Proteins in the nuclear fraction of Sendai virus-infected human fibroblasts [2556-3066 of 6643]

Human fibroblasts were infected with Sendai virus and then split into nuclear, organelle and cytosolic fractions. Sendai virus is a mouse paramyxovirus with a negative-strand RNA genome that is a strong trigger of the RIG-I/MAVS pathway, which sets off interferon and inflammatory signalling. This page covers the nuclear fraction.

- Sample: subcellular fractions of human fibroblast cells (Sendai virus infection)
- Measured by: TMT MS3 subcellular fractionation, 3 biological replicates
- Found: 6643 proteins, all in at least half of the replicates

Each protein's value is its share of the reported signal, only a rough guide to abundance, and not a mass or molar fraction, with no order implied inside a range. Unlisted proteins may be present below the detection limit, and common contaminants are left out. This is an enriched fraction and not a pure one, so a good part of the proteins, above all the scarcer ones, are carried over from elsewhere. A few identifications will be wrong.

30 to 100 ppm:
- ABCB7 Iron-sulfur clusters transporter ABCB7, mitochondrial
- ABHD11 sn-1-specific diacylglycerol lipase ABHD11
- ABHD16A Phosphatidylserine lipase ABHD16A
- ACADS Short-chain specific acyl-CoA dehydrogenase, mitochondrial
- ACAP2 Arf-GAP with coiled-coil, ANK repeat and PH domain-containing protein 2
- ACBD3 Golgi resident protein GCP60
- AHDC1 Transcription factor Gibbin
- AHSA1 Activator of 90 kDa heat shock protein ATPase homolog 1
- AIMP1 Aminoacyl tRNA synthase complex-interacting multifunctional protein 1
- AIP AH receptor-interacting protein
- AK4 Adenylate kinase 4, mitochondrial
- AKAP11 A-kinase anchor protein 11
- AKAP12 A-kinase anchor protein 12
- ALDH4A1 Delta-1-pyrroline-5-carboxylate dehydrogenase, mitochondrial
- ALG2 Alpha-1,3/1,6-mannosyltransferase ALG2
- ANKRD11 Ankyrin repeat domain-containing protein 11
- ANP32A Acidic leucine-rich nuclear phosphoprotein 32 family member A
- ANP32E Acidic leucine-rich nuclear phosphoprotein 32 family member E
- ANTXR2 Anthrax toxin receptor 2
- AP1M1 AP-1 complex subunit mu-1
- AP3M1 AP-3 complex subunit mu-1
- APLP2 Amyloid beta precursor like protein 2
- ARB2A Cotranscriptional regulator ARB2A
- ARF6 ADP-ribosylation factor 6
- ARFGAP1 ADP-ribosylation factor GTPase-activating protein 1
- ARFGAP3 ADP-ribosylation factor GTPase-activating protein 3
- ARFGEF2 Brefeldin A-inhibited guanine nucleotide-exchange protein 2
- ARHGAP10 Rho GTPase-activating protein 10
- ARHGAP12 Rho GTPase-activating protein 12
- ARHGAP22 Rho GTPase-activating protein 22
- ARID2 AT-rich interactive domain-containing protein 2
- ARL8B ADP-ribosylation factor-like protein 8B
- ARMC8 Armadillo repeat-containing protein 8
- ARPC4 Actin-related protein 2/3 complex subunit 4
- ASAH1 Acid ceramidase
- ASPSCR1 Tether containing UBX domain for GLUT4
- ATF1 Cyclic AMP-dependent transcription factor ATF-1
- ATL1 Atlastin-1
- ATP6V0A2 V-type proton ATPase 116 kDa subunit a 2
- ATR Serine/threonine-protein kinase ATR
- B4GALT4 Beta-1,4-galactosyltransferase 4
- BAG5 BAG family molecular chaperone regulator 5
- BAP1 Ubiquitin carboxyl-terminal hydrolase BAP1
- BARD1 BRCA1-associated RING domain protein 1
- BAZ2A Bromodomain adjacent to zinc finger domain protein 2A
- BCAR3 Breast cancer anti-estrogen resistance protein 3
- BCAT2 Branched-chain-amino-acid aminotransferase, mitochondrial
- BCKDHB 2-oxoisovalerate dehydrogenase subunit beta, mitochondrial
- BICC1 Protein bicaudal C homolog 1
- BLM RecQ-like DNA helicase BLM
- BMP2K BMP-2-inducible protein kinase
- BRD7 Bromodomain-containing protein 7
- BRD9 Bromodomain-containing protein 9
- BRPF1 Peregrin
- BTN2A1 Butyrophilin subfamily 2 member A1
- C2orf49 Ashwin
- C3orf38 Uncharacterized protein C3orf38
- CAB39 Calcium-binding protein 39
- CABIN1 Calcineurin-binding protein cabin-1
- CAPZA2 F-actin-capping protein subunit alpha-2
- CASK Peripheral plasma membrane protein CASK
- CBL E3 ubiquitin-protein ligase CBL
- CCDC12 Coiled-coil domain-containing protein 12
- CCDC137 Coiled-coil domain-containing protein 137
- CCDC50 Coiled-coil domain-containing protein 50
- CCN2 CCN family member 2
- CCNA2 Cyclin-A2
- CCNK Cyclin-K
- CCNT1 Cyclin-T1
- CD2BP2 CD2 antigen cytoplasmic tail-binding protein 2
- CD59 CD59 glycoprotein
- CD63 CD63 antigen
- CDC20 Cell division cycle protein 20 homolog
- CDC42EP4 Cdc42 effector protein 4
- CDV3 Protein CDV3 homolog
- CEBPB CCAAT/enhancer-binding protein beta
- CEMIP Cell migration-inducing and hyaluronan-binding protein
- CENPI Centromere protein I
- CEP131 Centrosomal protein of 131 kDa
- CEP350 Centrosome-associated protein 350
- CHD5 Chromodomain-helicase-DNA-binding protein 5
- CHD9 Chromodomain-helicase-DNA-binding protein 9
- CHMP1B Charged multivesicular body protein 1b
- CHMP2A Charged multivesicular body protein 2a
- CHORDC1 Cysteine and histidine-rich domain-containing protein 1
- CIR1 Corepressor interacting with RBPJ 1
- CISD2 CDGSH iron-sulfur domain-containing protein 2
- CLMP CXADR-like membrane protein
- CLPP ATP-dependent Clp protease proteolytic subunit, mitochondrial
- CNBP CCHC-type zinc finger nucleic acid binding protein
- CNOT10 CCR4-NOT transcription complex subunit 10
- CNOT3 CCR4-NOT transcription complex subunit 3
- CNPY2 Protein canopy homolog 2
- COA7 Cytochrome c oxidase assembly factor 7
- COG2 Conserved oligomeric Golgi complex subunit 2
- COG3 Conserved oligomeric Golgi complex subunit 3
- COG7 Conserved oligomeric Golgi complex subunit 7
- COL2A1 Collagen alpha-1(II) chain
- COPS6 COP9 signalosome complex subunit 6
- COPS7A COP9 signalosome complex subunit 7a
- COX6C Cytochrome c oxidase subunit 6C
- CPNE3 Copine-3
- CPSF4 Cleavage and polyadenylation specificity factor subunit 4
- CRYBG3 Very large A-kinase anchor protein
- CSTF2 Cleavage stimulation factor subunit 2
- CTIF CBP80/20-dependent translation initiation factor
- CTNNAL1 Alpha-catulin
- CWF19L2 CWF19-like protein 2
- CYB5A Cytochrome b5
- CYB5B Cytochrome b5 type B
- DAXX Death domain-associated protein 6
- DBR1 Lariat debranching enzyme
- DCTN4 Dynactin subunit 4
- DDRGK1 DDRGK domain-containing protein 1
- DGKA Diacylglycerol kinase alpha
- DHCR7 7-dehydrocholesterol reductase
- DIABLO Diablo IAP-binding mitochondrial protein
- DIAPH2 Protein diaphanous homolog 2
- DNAJB14 DnaJ homolog subfamily B member 14
- DNAJC1 DnaJ homolog subfamily C member 1
- DNAJC2 DnaJ homolog subfamily C member 2
- DOCK9 Dedicator of cytokinesis protein 9
- DPP9 Dipeptidyl peptidase 9
- DTL Denticleless protein homolog
- DUS3L tRNA-dihydrouridine(47) synthase [NAD(P)(+)]-like
- DUT Deoxyuridine 5'-triphosphate nucleotidohydrolase, mitochondrial
- ECHDC1 Ethylmalonyl-CoA decarboxylase
- EFL1 Elongation factor-like GTPase 1
- EFNB2 Ephrin-B2
- EFR3A Protein EFR3 homolog A
- EHHADH Peroxisomal bifunctional enzyme
- EIF1AX Eukaryotic translation initiation factor 1A, X-chromosomal
- EIF1B Eukaryotic translation initiation factor 1b
- EIF2B3 Translation initiation factor eIF2B subunit gamma
- EIF2D Eukaryotic translation initiation factor 2D
- ELL RNA polymerase II elongation factor ELL
- ELL2 RNA polymerase II elongation factor ELL2
- ELMOD2 ELMO domain-containing protein 2
- ELOC Elongin-C
- ELP1 Elongator complex protein 1
- EMC2 ER membrane protein complex subunit 2
- EMC3 ER membrane protein complex subunit 3
- EMC8 ER membrane protein complex subunit 8
- EML1 Echinoderm microtubule-associated protein-like 1
- EPN1 Epsin-1
- ERCC4 DNA repair endonuclease XPF
- ESS2 Splicing factor ESS-2 homolog
- EXOG Nuclease EXOG, mitochondrial
- EXOSC6 Exosome complex component MTR3
- EXTL3 Exostosin-like 3
- FADS3 Fatty acid desaturase 3
- FAF1 FAS-associated factor 1
- FIGNL1 Fidgetin-like protein 1
- FKBP11 Peptidyl-prolyl cis-trans isomerase FKBP11
- FMNL2 Formin-like protein 2
- FMNL3 Formin-like protein 3
- FMR1 Fragile X messenger ribonucleoprotein 1
- FNBP4 Formin-binding protein 4
- FOSL2 Fos-related antigen 2
- FRMD4A FERM domain-containing protein 4A
- FRMD6 FERM domain-containing protein 6
- FRYL Protein furry homolog-like
- FTO Alpha-ketoglutarate-dependent dioxygenase FTO
- GALNT1 Polypeptide N-acetylgalactosaminyltransferase 1
- GALNT5 Polypeptide N-acetylgalactosaminyltransferase 5
- GALNT6 Polypeptide N-acetylgalactosaminyltransferase 6
- GALNT7 N-acetylgalactosaminyltransferase 7
- GAPVD1 GTPase-activating protein and VPS9 domain-containing protein 1
- GFM2 Ribosome-releasing factor 2, mitochondrial
- GGH Gamma-glutamyl hydrolase
- GIPC1 PDZ domain-containing protein GIPC1
- GIT2 ARF GTPase-activating protein GIT2
- GLB1 Beta-galactosidase
- GOLGA1 Golgin subfamily A member 1
- GOLM2 Protein GOLM2
- GOLPH3 Golgi phosphoprotein 3
- GPATCH1 G patch domain-containing protein 1
- GRIPAP1 GRIP1-associated protein 1
- GRWD1 Glutamate-rich WD repeat-containing protein 1
- GSK3B Glycogen synthase kinase-3 beta
- GSR Glutathione reductase, mitochondrial
- GTF2E1 General transcription factor IIE subunit 1
- GTPBP10 GTP-binding protein 10
- H1-4 Histone H1.4
- H3C15 Histone H3.2
- HDGFL3 Hepatoma-derived growth factor-related protein 3
- HEBP1 Heme-binding protein 1
- HIRA Protein HIRA
- HLA-B HLA class I histocompatibility antigen, B alpha chain
- HM13 Signal peptide peptidase
- HMGN4 High mobility group nucleosome-binding domain-containing protein 4
- HPF1 Histone PARylation factor 1
- HSPA14 Heat shock 70 kDa protein 14
- HSPA4L Heat shock 70 kDa protein 4L
- HSPA6 Heat shock 70 kDa protein 6
- HSPBP1 Hsp70-binding protein 1
- IMP3 U3 small nucleolar ribonucleoprotein protein IMP3
- INTS14 Integrator complex subunit 14
- IPO4 Importin-4
- IPO9 Importin-9
- ITGB5 Integrin beta-5
- JAG1 Protein jagged-1
- JPH2 Junctophilin-2
- KANK1 KN motif and ankyrin repeat domain-containing protein 1
- KIF1B Kinesin-like protein KIF1B
- KIF1C Kinesin-like protein KIF1C
- KPNA3 Importin subunit alpha-4
- KPNA6 Importin subunit alpha-7
- L3MBTL3 Lethal(3)malignant brain tumor-like protein 3
- LAMTOR1 Ragulator complex protein LAMTOR1
- LARP4B La-related protein 4B
- LEO1 RNA polymerase-associated protein LEO1
- LIMS2 LIM and senescent cell antigen-like-containing domain protein 2
- LLGL1 Lethal(2) giant larvae protein homolog 1
- LLPH Protein LLP homolog
- LONP2 Lon protease homolog 2, peroxisomal
- LOX Protein-lysine 6-oxidase
- LOXL3 Lysyl oxidase homolog 3
- LPCAT2 Lysophosphatidylcholine acyltransferase 2
- LRRC40 Leucine-rich repeat-containing protein 40
- LRRC8D Volume-regulated anion channel subunit LRRC8D
- LRRN3 Leucine-rich repeat neuronal protein 3
- LRWD1 Leucine-rich repeat and WD repeat-containing protein 1
- LSM12 Protein LSM12
- M Matrix protein from Sendai virus
- MAP2K2 Dual specificity mitogen-activated protein kinase kinase 2
- MAP3K20 Mitogen-activated protein kinase kinase kinase 20
- MAP4K5 Mitogen-activated protein kinase kinase kinase kinase 5
- MBOAT7 Membrane-bound acylglycerophosphatidylinositol O-acyltransferase MBOAT7
- MCCC1 Methylcrotonoyl-CoA carboxylase subunit alpha, mitochondrial
- MCFD2 Multiple coagulation factor deficiency protein 2
- MCMBP Mini-chromosome maintenance complex-binding protein
- ME1 NADP-dependent malic enzyme
- MED13L Mediator of RNA polymerase II transcription subunit 13-like
- MED29 Mediator of RNA polymerase II transcription subunit 29
- METTL14 N(6)-adenosine-methyltransferase non-catalytic subunit METTL14
- MFGE8 Lactadherin
- MGMT Methylated-DNA--protein-cysteine methyltransferase
- MIB1 E3 ubiquitin-protein ligase MIB1
- MIDEAS Mitotic deacetylase-associated SANT domain protein
- MIER1 Mesoderm induction early response protein 1
- MIX23 Protein MIX23
- MMS19 MMS19 nucleotide excision repair protein homolog
- MON2 Protein MON2 homolog
- MRPL13 Large ribosomal subunit protein uL13m
- MRPL16 Large ribosomal subunit protein uL16m
- MRPL2 Large ribosomal subunit protein uL2m
- MRPL22 Large ribosomal subunit protein uL22m
- MRPL28 Large ribosomal subunit protein bL28m
- MRPL41 Large ribosomal subunit protein mL41
- MRPL46 Large ribosomal subunit protein mL46
- MRPS10 Small ribosomal subunit protein uS10m
- MRPS18A Large ribosomal subunit protein mL66
- MRPS18B Small ribosomal subunit protein mS40
- MRPS23 Small ribosomal subunit protein mS23
- MRPS30 Large ribosomal subunit protein mL65
- MTPAP Poly(A) RNA polymerase, mitochondrial
- MXRA7 Matrix-remodeling-associated protein 7
- MYCBP c-Myc-binding protein
- NAPG Gamma-soluble NSF attachment protein
- NCOA7 Nuclear receptor coactivator 7
- NDUFA2 NADH dehydrogenase [ubiquinone] 1 alpha subcomplex subunit 2
- NDUFA4 Cytochrome c oxidase subunit NDUFA4
- NDUFA7 NADH dehydrogenase [ubiquinone] 1 alpha subcomplex subunit 7
- NDUFB10 NADH dehydrogenase [ubiquinone] 1 beta subcomplex subunit 10
- NDUFV3 NADH dehydrogenase [ubiquinone] flavoprotein 3, mitochondrial
- NECTIN2 Nectin-2
- NEMF Ribosome quality control complex subunit NEMF
- NEPRO Nucleolus and neural progenitor protein
- NFYC Nuclear transcription factor Y subunit gamma
- NIBAN1 Protein Niban 1
- NLN Neurolysin, mitochondrial
- NMI N-myc-interactor
- NMT2 Glycylpeptide N-tetradecanoyltransferase 2
- NOP9 Nucleolar protein 9
- NPC2 NPC intracellular cholesterol transporter 2
- NPTN Neuroplastin
- NR2F1 COUP transcription factor 1
- NR3C1 Glucocorticoid receptor
- NSMCE3 Non-structural maintenance of chromosomes element 3 homolog
- NUDCD1 NudC domain-containing protein 1
- NUMB Protein numb homolog
- OBI1 ORC ubiquitin ligase 1
- OCRL Inositol polyphosphate 5-phosphatase OCRL
- ODF2 Outer dense fiber protein 2
- ODR4 Protein odr-4 homolog
- OGFOD1 Prolyl 3-hydroxylase OGFOD1
- OGFR Opioid growth factor receptor
- ORC4 Origin recognition complex subunit 4
- PACSIN3 Protein kinase C and casein kinase substrate in neurons protein 3
- PAG1 Phosphoprotein associated with glycosphingolipid-enriched microdomains 1
- PAM Peptidyl-glycine alpha-amidating monooxygenase
- PARD3 Partitioning defective 3 homolog
- PARP2 Poly [ADP-ribose] polymerase 2
- PCGF2 Polycomb group RING finger protein 2
- PCID2 PCI domain-containing protein 2
- PCLAF PCNA-associated factor
- PCYT1A Choline-phosphate cytidylyltransferase A
- PDAP1 28 kDa heat- and acid-stable phosphoprotein
- PDK1 [Pyruvate dehydrogenase (acetyl-transferring)] kinase isozyme 1, mitochondrial
- PELO Protein pelota homolog
- PGK2 Phosphoglycerate kinase 2
- PGM2 Phosphopentomutase
- PHAX Phosphorylated adapter RNA export protein
- PHF10 PHD finger protein 10
- PI4K2A Phosphatidylinositol 4-kinase type 2-alpha
- PIGT GPI-anchor transamidase component PIGT
- PIP4K2B Phosphatidylinositol 5-phosphate 4-kinase type-2 beta
- PLXND1 Plexin-D1
- POLD3 DNA polymerase delta subunit 3
- POLDIP2 Polymerase delta-interacting protein 2
- POLR1C DNA-directed RNA polymerases I and III subunit RPAC1
- POLR1F DNA-directed RNA polymerase I subunit RPA43
- POLR2G DNA-directed RNA polymerase II subunit RPB7
- POLRMT DNA-directed RNA polymerase, mitochondrial
- PPIC Peptidyl-prolyl cis-trans isomerase C
- PPID Peptidyl-prolyl cis-trans isomerase D
- PPIL1 Peptidyl-prolyl cis-trans isomerase-like 1
- PPP1CB Serine/threonine-protein phosphatase PP1-beta catalytic subunit
- PPP1R7 Protein phosphatase 1 regulatory subunit 7
- PPP2R1B Serine/threonine-protein phosphatase 2A 65 kDa regulatory subunit A beta isoform
- PPP4R3B Serine/threonine-protein phosphatase 4 regulatory subunit 3B
- PPP5C Serine/threonine-protein phosphatase 5
- PREB Guanine nucleotide-exchange factor SEC12
- PRKAA1 5'-AMP-activated protein kinase catalytic subunit alpha-1
- PRKAR1A cAMP-dependent protein kinase type I-alpha regulatory subunit
- PRKCD Protein kinase C delta type
- PRORP Mitochondrial ribonuclease P catalytic subunit
- PRPF18 Pre-mRNA-splicing factor 18
- PRPF38A Pre-mRNA-splicing factor 38A
- PRR11 Proline-rich protein 11
- PSD3 PH and SEC7 domain-containing protein 3
- PSMB3 Proteasome subunit beta type-3
- PSMB8 Proteasome subunit beta type-8
- PSMD5 26S proteasome non-ATPase regulatory subunit 5
- PSMD8 26S proteasome non-ATPase regulatory subunit 8
- PTBP2 Polypyrimidine tract-binding protein 2
- PTK2 Focal adhesion kinase 1
- PTPN2 Tyrosine-protein phosphatase non-receptor type 2
- PUS1 Pseudouridylate synthase 1 homolog
- PXN Paxillin
- PYGL Glycogen phosphorylase, liver form
- Q6ZSR9 Uncharacterized protein FLJ45252
- QRICH1 Transcriptional regulator QRICH1
- QRSL1 Glutamyl-tRNA(Gln) amidotransferase subunit A, mitochondrial
- RAB10 Ras-related protein Rab-10
- RAB23 Ras-related protein Rab-23
- RAB2B Ras-related protein Rab-2B
- RAB3B Ras-related protein Rab-3B
- RAB5B Ras-related protein Rab-5B
- RAB8B Ras-related protein Rab-8B
- RAD23B UV excision repair protein RAD23 homolog B
- RALA Ras-related protein Ral-A
- RANBP9 Ran-binding protein 9
- RAP1B Ras-related protein Rap-1b
- RASA1 Ras GTPase-activating protein 1
- RASA4 Ras GTPase-activating protein 4
- RASAL2 Ras GTPase-activating protein nGAP
- RASSF1 Ras association domain-containing protein 1
- RELA Transcription factor p65
- RETSAT All-trans-retinol 13,14-reductase
- RFLNB Refilin-B
- RHOB Rho-related GTP-binding protein RhoB
- RHOG Rho-related GTP-binding protein RhoG
- RHOT1 Mitochondrial Rho GTPase 1
- RICTOR Rapamycin-insensitive companion of mTOR
- RIOX2 Ribosomal oxygenase 2
- RIPOR1 Rho family-interacting cell polarization regulator 1
- RND3 Rho-related GTP-binding protein RhoE
- RNH1 Ribonuclease inhibitor
- RPL38 Large ribosomal subunit protein eL38
- RPP40 Ribonuclease P protein subunit p40
- RPRD1B Regulation of nuclear pre-mRNA domain-containing protein 1B
- RREB1 Ras-responsive element-binding protein 1
- RRP36 Ribosomal RNA processing protein 36 homolog
- RSRC2 Arginine/serine-rich coiled-coil protein 2
- RTCA RNA 3'-terminal phosphate cyclase
- RTN4IP1 NAD(P)H oxidoreductase RTN4IP1, mitochondrial
- RUFY1 RUN and FYVE domain-containing protein 1
- RUNX1 Runt-related transcription factor 1
- RUSF1 RUS family member 1
- SARM1 NAD(+) hydrolase SARM1
- SARS2 Serine--tRNA ligase, mitochondrial
- SCARB2 Lysosome membrane protein 2
- SCARF2 Scavenger receptor class F member 2
- SCUBE3 Signal peptide, CUB and EGF-like domain-containing protein 3
- SCYL2 SCY1-like protein 2
- SDCBP Syntenin-1
- SEC24A Protein transport protein Sec24A
- SEC62 Translocation protein SEC62
- SFRP1 Secreted frizzled-related protein 1
- SH2D4A SH2 domain-containing protein 4A
- SH3BP1 SH3 domain-binding protein 1
- SIRT1 NAD-dependent protein deacetylase sirtuin-1
- SLAIN2 SLAIN motif-containing protein 2
- SLC12A2 Solute carrier family 12 member 2
- SLC12A4 Solute carrier family 12 member 4
- SLC12A6 Solute carrier family 12 member 6
- SLC30A9 Proton-coupled zinc antiporter SLC30A9, mitochondrial
- SLC44A2 Choline transporter-like protein 2
- SLC4A2 Anion exchange protein 2
- SMG8 Nonsense-mediated mRNA decay factor SMG8
- SMURF2 E3 ubiquitin-protein ligase SMURF2
- SNRNP27 U4/U6.U5 small nuclear ribonucleoprotein 27 kDa protein
- SNX2 Sorting nexin-2
- SNX27 Sorting nexin-27
- SNX29 Sorting nexin-29
- SNX3 Sorting nexin-3
- SNX5 Sorting nexin-5
- SORBS3 Vinexin
- SP3 Transcription factor Sp3
- SPART Spartin
- SPATS2 Spermatogenesis-associated serine-rich protein 2
- SPTBN2 Spectrin beta chain, non-erythrocytic 2
- SPTY2D1 Protein SPT2 homolog
- SQLE Squalene monooxygenase
- SRP19 Signal recognition particle 19 kDa protein
- SRPK1 SRSF protein kinase 1
- SRPK2 SRSF protein kinase 2
- ST7 Suppressor of tumorigenicity 7 protein
- STAM Signal transducing adapter molecule 1
- STAM2 Signal transducing adapter molecule 2
- STAT2 Signal transducer and activator of transcription 2
- STAU2 Double-stranded RNA-binding protein Staufen homolog 2
- STRN4 Striatin-4
- STUB1 E3 ubiquitin-protein ligase CHIP
- STX12 Syntaxin-12
- STX18 Syntaxin-18
- SUDS3 Sin3 histone deacetylase corepressor complex component SDS3
- SUGT1 Protein SGT1 homolog
- SUMF1 Formylglycine-generating enzyme
- SUMF2 Inactive C-alpha-formylglycine-generating enzyme 2
- SUMO1 Small ubiquitin-related modifier 1
- SUMO3 Small ubiquitin-related modifier 3
- SYF2 Pre-mRNA-splicing factor SYF2
- SYNJ1 Synaptojanin-1
- TACC2 Transforming acidic coiled-coil-containing protein 2
- TADA3 Transcriptional adapter 3
- TAOK2 Serine/threonine-protein kinase TAO2
- TASOR2 Protein TASOR 2
- TBC1D10A TBC1 domain family member 10A
- TBC1D2 TBC1 domain family member 2A
- TBRG4 FAST kinase domain-containing protein 4
- TCAF1 TRPM8 channel-associated factor 1
- TCEA3 Transcription elongation factor A protein 3
- TCF12 Transcription factor 12
- TCF25 Ribosome quality control complex subunit TCF25
- TDP1 Tyrosyl-DNA phosphodiesterase 1
- TERT Telomerase reverse transcriptase
- TFB2M Dimethyladenosine transferase 2, mitochondrial
- TFG Protein TFG
- TGFB1 Transforming growth factor beta-1 proprotein
- THOC7 THO complex subunit 7
- THY1 Thy-1 membrane glycoprotein
- TIA1 Cytotoxic granule associated RNA binding protein TIA1
- TICAM2 TIR domain-containing adapter molecule 2
- TIMM13 Mitochondrial import inner membrane translocase subunit Tim13
- TIMMDC1 Complex I assembly factor TIMMDC1, mitochondrial
- TLK2 Serine/threonine-protein kinase tousled-like 2
- TMED5 Transmembrane emp24 domain-containing protein 5
- TMEM87A Transmembrane protein 87A
- TMX4 Thioredoxin-related transmembrane protein 4
- TNIK TRAF2 and NCK-interacting protein kinase
- TNRC6B Trinucleotide repeat-containing gene 6B protein
- TOE1 Target of EGR1 protein 1
- TOMM22 Mitochondrial import receptor subunit TOM22 homolog
- TOR4A Torsin-4A
- TPD52L2 Tumor protein D54
- TRIM3 Tripartite motif-containing protein 3
- TRIM4 E3 ubiquitin-protein ligase TRIM4
- TRIP6 Thyroid receptor-interacting protein 6
- TRMT1 tRNA (guanine(26)-N(2))-dimethyltransferase
- TRPA1 Transient receptor potential cation channel subfamily A member 1
- TRUB1 Pseudouridylate synthase TRUB1
- TSG101 Tumor susceptibility gene 101 protein
- TSNAX Translin-associated protein X
- TTK Dual specificity protein kinase TTK
- TTLL12 Tubulin--tyrosine ligase-like protein 12
- TUBG2 Tubulin gamma-2 chain
- TXLNG Gamma-taxilin
- TXN2 Thioredoxin, mitochondrial
- UBE2N Ubiquitin-conjugating enzyme E2 N
- UBE4B Ubiquitin conjugation factor E4 B
- UHRF2 E3 ubiquitin-protein ligase UHRF2
- UMPS Uridine 5'-monophosphate synthase
- USE1 Vesicle transport protein USE1
- USP1 Ubiquitin carboxyl-terminal hydrolase 1
- USP13 Ubiquitin carboxyl-terminal hydrolase 13
- USP16 Ubiquitin carboxyl-terminal hydrolase 16
- USP34 Ubiquitin carboxyl-terminal hydrolase 34
- VBP1 Prefoldin subunit 3
- VEZF1 Vascular endothelial zinc finger 1
- VPS16 Vacuolar protein sorting-associated protein 16 homolog
- VPS18 Vacuolar protein sorting-associated protein 18 homolog
- VPS26A Vacuolar protein sorting-associated protein 26A
- VPS50 Syndetin
- WASF2 Actin-binding protein WASF2
- WASHC4 WASH complex subunit 4
- WBP4 WW domain-binding protein 4
- WDFY1 WD repeat and FYVE domain-containing protein 1
- WNK1 Serine/threonine-protein kinase WNK1
- XPO4 Exportin-4
- YARS2 Tyrosine--tRNA ligase, mitochondrial
- YWHAH 14-3-3 protein eta
- ZDHHC5 Palmitoyltransferase ZDHHC5
- ZFC3H1 Zinc finger C3H1 domain-containing protein
- ZNF384 Zinc finger protein 384
- ZNF451 E3 SUMO-protein ligase ZNF451
- ZNF512B Zinc finger protein 512B
- ZNF800 Zinc finger protein 800
- ZNF830 Zinc finger protein 830